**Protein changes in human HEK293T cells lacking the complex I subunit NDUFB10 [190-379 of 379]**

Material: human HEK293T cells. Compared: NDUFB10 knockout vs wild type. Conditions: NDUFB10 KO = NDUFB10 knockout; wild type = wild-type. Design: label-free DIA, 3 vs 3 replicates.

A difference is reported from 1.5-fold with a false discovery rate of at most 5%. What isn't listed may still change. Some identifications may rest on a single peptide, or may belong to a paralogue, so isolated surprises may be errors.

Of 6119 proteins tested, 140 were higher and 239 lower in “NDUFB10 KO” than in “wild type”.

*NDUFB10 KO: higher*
gene,accession,factor
UGT8,Q16880,1.7-fold
RAB9B,Q9NP90,1.7-fold
CRIP2,P52943,1.7-fold
ACAD11,Q709F0,1.6-fold
FBLIM1,Q8WUP2,1.6-fold
DDX46,Q7L014,1.6-fold
PLPP6,Q8IY26,1.6-fold
TDRD7,Q8NHU6,1.6-fold
SGO1,Q5FBB7,1.6-fold
TIMMDC1,Q9NPL8,1.6-fold
SDF2,Q99470,1.6-fold
SDC1,P18827,1.6-fold
AP1G2,O75843,1.6-fold
PRXL2A,Q9BRX8,1.6-fold
COA1,Q9GZY4,1.6-fold
SH3BP4,Q9P0V3,1.6-fold
EBF3,Q9H4W6,1.6-fold
GLDC,P23378,1.6-fold
FHL1,Q13642,1.6-fold
ATE1,O95260,1.6-fold
TUBB3,Q13509,1.6-fold
CA8,P35219,1.6-fold
MOXD1,Q6UVY6,1.6-fold
FLNC,Q14315,1.6-fold
FOXJ3,Q9UPW0,1.6-fold
HTATIP2,Q9BUP3,1.6-fold
GSDME,O60443,1.6-fold
GOLM1,Q8NBJ4,1.6-fold
CCPG1,Q9ULG6,1.6-fold
GIPC3,Q8TF64,1.6-fold
STX3,Q13277,1.6-fold
ACOT8,O14734,1.6-fold
PI4K2B,Q8TCG2,1.6-fold
GCA,P28676,1.6-fold
SHTN1,A0MZ66,1.6-fold
BRMS1,Q9HCU9,1.6-fold
SLC27A3,Q5K4L6,1.6-fold
VDAC2,P45880,1.6-fold
VIM,P08670,1.6-fold
TGOLN2,O43493,1.6-fold
COTL1,Q14019,1.6-fold
OXR1,Q8N573,1.6-fold
QPRT,Q15274,1.6-fold
RTL8A,Q9BWD3,1.6-fold
PTGR2,Q8N8N7,1.6-fold
RGS10,O43665,1.6-fold
INPP5A,Q14642,1.6-fold
IER3IP1,Q9Y5U9,1.5-fold
NCR3LG1,Q68D85,1.5-fold
CAMK2G,Q13555,1.5-fold
ZNF771,Q7L3S4,1.5-fold
TAGLN2,P37802,1.5-fold
GOT1,P17174,1.5-fold
LARP7,Q4G0J3,1.5-fold
HMOX1,P09601,1.5-fold
TRMT2B,Q96GJ1,1.5-fold
ABHD14B,Q96IU4,1.5-fold
NEK2,P51955,1.5-fold
TMEM35B,Q8NCS4,1.5-fold
S100A10,P60903,1.5-fold
TMX2,Q9Y320,1.5-fold
PRXL2B,Q8TBF2,1.5-fold
MYL1,P05976,1.5-fold
SELENOF,O60613,1.5-fold
UPP1,Q16831,1.5-fold
ANXA2,P07355,1.5-fold
SMDT1,Q9H4I9,1.5-fold
NRM,Q8IXM6,1.5-fold
PKP2,Q99959,1.5-fold
PPCS,Q9HAB8,1.5-fold
H2AC21,Q8IUE6,1.5-fold
ALKBH3,Q96Q83,1.5-fold

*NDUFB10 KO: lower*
gene_name,protein_id,factor
MRTFA,Q969V6,1.7-fold
UBL7,Q96S82,1.7-fold
ASCC3,Q8N3C0,1.7-fold
RETREG2,Q8NC44,1.7-fold
FANCA,O15360,1.7-fold
DPM3,Q9P2X0,1.7-fold
WTAP,Q15007,1.7-fold
CLUH,O75153,1.7-fold
NASP,P49321,1.7-fold
EIF1,P41567,1.7-fold
IREB2,P48200,1.7-fold
PPP1R14B,Q96C90,1.7-fold
NDUFS8,O00217,1.7-fold
TAF10,Q12962,1.7-fold
TIMM13,Q9Y5L4,1.7-fold
EPHA7,Q15375,1.7-fold
RBIS,Q8N0T1,1.7-fold
TMEM209,Q96SK2,1.7-fold
UBAP2L,Q14157,1.7-fold
IPO5,O00410,1.7-fold
UBQLN2,Q9UHD9,1.7-fold
MTERF3,Q96E29,1.7-fold
ETNK1,Q9HBU6,1.7-fold
ANKFY1,Q9P2R3,1.7-fold
EEF1D,P29692,1.7-fold
INTS2,Q9H0H0,1.7-fold
IRF2BP2,Q7Z5L9,1.7-fold
E2F4,Q16254,1.7-fold
USP38,Q8NB14,1.7-fold
RABGGTB,P53611,1.7-fold
ROBO1,Q9Y6N7,1.7-fold
AMOT,Q4VCS5,1.6-fold
NCDN,Q9UBB6,1.6-fold
PPP4R2,Q9NY27,1.6-fold
CSTF2T,Q9H0L4,1.6-fold
ANKRD52,Q8NB46,1.6-fold
OFD1,O75665,1.6-fold
FBRS,Q9HAH7,1.6-fold
DLD,P09622,1.6-fold
BCL2L12,Q9HB09,1.6-fold
MAP4,P27816,1.6-fold
SATB2,Q9UPW6,1.6-fold
GLTP,Q9NZD2,1.6-fold
KHSRP,Q92945,1.6-fold
ZNF460,Q14592,1.6-fold
MAPK7,Q13164,1.6-fold
CSNK1G2,P78368,1.6-fold
RIOK2,Q9BVS4,1.6-fold
RNF10,Q8N5U6,1.6-fold
RAP1GDS1,P52306,1.6-fold
PELP1,Q8IZL8,1.6-fold
USP24,Q9UPU5,1.6-fold
AGA,P20933,1.6-fold
DLGAP4,Q9Y2H0,1.6-fold
MED11,Q9P086,1.6-fold
MRFAP1,Q9Y605,1.6-fold
APP,P05067,1.6-fold
PRRC2B,Q5JSZ5,1.6-fold
NCOA5,Q9HCD5,1.6-fold
BAX,Q07812,1.6-fold
SLC11A2,P49281,1.6-fold
TELO2,Q9Y4R8,1.6-fold
TJAP1,Q5JTD0,1.6-fold
GLOD4,Q9HC38,1.6-fold
NXN,Q6DKJ4,1.6-fold
PFAS,O15067,1.6-fold
VTA1,Q9NP79,1.6-fold
ASCC2,Q9H1I8,1.6-fold
MCCC2,Q9HCC0,1.6-fold
ATP5PF,P18859,1.6-fold
IDI1,Q13907,1.6-fold
BRF1,Q92994,1.6-fold
TSR1,Q2NL82,1.6-fold
MED14,O60244,1.6-fold
WRAP53,Q9BUR4,1.6-fold
NFKBIA,P25963,1.6-fold
GORASP2,Q9H8Y8,1.6-fold
GLRX5,Q86SX6,1.6-fold
GEMIN4,P57678,1.6-fold
SF3A1,Q15459,1.6-fold
RPA1,P27694,1.6-fold
F8A1,P23610,1.6-fold
MMACHC,Q9Y4U1,1.6-fold
NDUFS7,O75251,1.6-fold
LIG1,P18858,1.5-fold
UBE2C,O00762,1.5-fold
PEX13,Q92968,1.5-fold
OVCA2,Q8WZ82,1.5-fold
ACAT2,Q9BWD1,1.5-fold
NDUFS2,O75306,1.5-fold
TOM1,O60784,1.5-fold
NHEJ1,Q9H9Q4,1.5-fold
DEDD,O75618,1.5-fold
CNOT6L,Q96LI5,1.5-fold
SCRIB,Q14160,1.5-fold
DBN1,Q16643,1.5-fold
MKRN1,Q9UHC7,1.5-fold
MMS22L,Q6ZRQ5,1.5-fold
PRRC2C,Q9Y520,1.5-fold
DOHH,Q9BU89,1.5-fold
TARS3,A2RTX5,1.5-fold
MT-ND1,P03886,1.5-fold
COMMD6,Q7Z4G1,1.5-fold
BACC1,Q8IXM2,1.5-fold
MARCKS,P29966,1.5-fold
MED25,Q71SY5,1.5-fold
UBQLN1,Q9UMX0,1.5-fold
PRRC2A,P48634,1.5-fold
KPNA6,O60684,1.5-fold
UBE2I,P63279,1.5-fold
COPS3,Q9UNS2,1.5-fold
MORF4L1,Q9UBU8,1.5-fold
SUOX,P51687,1.5-fold
ATOX1,O00244,1.5-fold
CCDC97,Q96F63,1.5-fold
DDX19B,Q9UMR2,1.5-fold
TSEN15,Q8WW01,1.5-fold
MOB3A,Q96BX8,1.5-fold